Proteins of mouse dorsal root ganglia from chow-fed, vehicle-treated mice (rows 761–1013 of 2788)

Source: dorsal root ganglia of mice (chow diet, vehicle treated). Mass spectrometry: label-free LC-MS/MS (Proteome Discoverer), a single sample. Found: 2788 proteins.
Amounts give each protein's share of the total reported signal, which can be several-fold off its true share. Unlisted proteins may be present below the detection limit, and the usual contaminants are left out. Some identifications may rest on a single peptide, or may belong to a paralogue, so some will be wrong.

Symbol	Amount (ppm)
Psmb4	110
Dynll2	110
Kif1a	110
Lama5	110
Srsf3	110
Caskin1	110
Ncln	110
Capzb	110
Txndc5	110
Ndufa12	110
Prpf19	110
Slc25a22	110
Hdgf	110
Napa	110
Prune2	110
Ahsa1	110
Thrap3	110
Ap2a1	110
Atp5f1e	100
Cald1	100
Psma3	100
Eif3j2	100
Erp44	100
Dynlrb1	100
Ina	100
Ipo5	100
Pafah1b1	100
Acox1	100
Itga6	100
Uqcrh	100
Cavin2	100
Tmed9	100
Eif5a2	100
Tpp2	100
Psmb2	100
Mtpn	100
Acsl6	100
Maoa	100
Erp29	99
Prkra	99
Copb2	99
Ube2m	99
Arl6ip5	99
Ndufa2	98
Ptbp2	98
Capza1	98
Sdhb	98
Arl8b	98
Phf24	97
Rpl35	97
Nap1l4	97
Hsd17b4	96
Acat1	96
Thop1	96
Cnn1	96
Cops4	96
Rab5c	95
Arf4	95
Eif3d	95
Ttn	95
Snx16	95
Mecp2	95
Dhrs1	95
Stx12	94
Stat3	93
Psmd3	93
Cavin3	93
Hprt1	93
Nherf1	92
Slc25a1	92
Ndufa7	92
Prpf8	91
Tecr	91
Elob	91
Snrpd2	90
Ogdhl	90
Cfl2	90
Alg2	90
Adh5	90
Otub1	90
Ak3	90
Tbcb	90
Hnrnpab	90
Gpd1	89
Nedd4	89
Trim2	88
Samm50	88
Ddost	88
Cotl1	88
Psmd11	87
Cyb5a	87
Rpl35a	87
Fabp3	86
Lamp1	86
Vasp	86
Ndufb10	86
Arpc5	85
Glrx3	85
Gps1	85
Sec31a	85
Syn1	85
Cndp2	84
S100a4	84
Chmp4b	84
Cnpy2	84
Etfdh	83
Add2	83
Uba2	83
Foxk1	83
Ssb	83
Spr	83
Eml2	82
Snap25	82
Ruvbl1	82
Pcmt1	82
Actr2	81
Abhd12	81
Cdc37	81
Gm20431	81
Rab2b	80
Ap2a2	80
Cyfip1	80
Cox4i1	80
Vsnl1	79
Copb1	79
Eif4b	79
Emc1	78
Myo5a	78
Wbp2	78
Kif5c	78
Nceh1	78
Lman2	78
Lnpk	77
Opa1	77
Anxa1	76
Ndufa6	76
Ppid	76
Oat	76
Akr1a1	75
Myl12b	75
Dhrs7	75
Acaca	75
Mapre2	75
Ppp2cb	75
Snx6	75
Rsu1	75
Atp5pf	74
Rpl21	74
Syngr3	74
Cast	74
Rbmx	74
Ptges3	74
Ilk	74
Ndufb4	74
Kras	74
Npepps	73
Strap	73
Tomm34	73
Magohb	72
Cd81	72
Fkbp8	72
Apoa2	72
Fgg	72
Napb	72
Cyb5b	71
Clic1	71
Mtcl3	71
Capn1	71
L1cam	70
Ssr4	70
Gpx4	70
Kcnab2	70
Acadm	70
Ndufs8	70
Dbn1	70
Eif4a3l2	70
Psmd12	70
Serpinh1	69
Acsbg1	69
Ap1m1	69
Clip2	69
Sub1	69
Atxn2l	69
Tmpo	69
Them6	69
Nop56	69
Praf2	69
Flot1	68
Cldn19	68
Myh14	68
Pfdn6	68
Hsd17b12	68
Acaa1a	68
Numa1	68
Gstm5	68
Eps15l1	68
Mb	68
Col2a1	68
Gpx3	67
Arpc3	67
Tigd3	67
Snca	67
Slc2a1	67
C1qbp	67
Agpat3	67
Plg	67
Slc44a2	67
Prkaca	66
Cacybp	66
Iap	66
Pdap1	66
Wars1	66
Tars1	66
Pgm1	66
Cmpk1	66
Cd59a	66
Psmd13	65
Lrp1	65
Sec61b	64
Tpd52	64
Dnaja2	64
Cadm1	64
Sf3b1	64
Tceal3	64
Acot13	64
Tgm2	63
Postn	63
Eloc	63
Arpc1b	63
Cops3	63
Parp1	63
Actr1a	62
Tpd52l2	62
Ube2d3	62
Ap3b2	62
Sf3a1	62
Esd	62
Ndufs4	62
RTRAF	62
Prxl2a	62
Tgoln1	62
Tomm40	62
Pdhx	62
Uqcrb	62
Ddx39b	61
Npc2	61
Grpel1	61
Emc2	61
Dbnl	61
Svip	61
Pex14	61
Ubap2	61
Uqcr10	61